Title: A0A8D0IZH2 Nucleophosmin in Sus scrofa

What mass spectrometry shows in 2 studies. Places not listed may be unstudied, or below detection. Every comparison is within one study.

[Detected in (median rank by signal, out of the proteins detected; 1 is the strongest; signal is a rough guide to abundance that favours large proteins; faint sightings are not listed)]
• small intestine submucosa — rank 390 of 1300 (1 study)
• vocal fold — rank 650 of 1600 (1 study)
• heart — rank 850 of 1400 (1 study)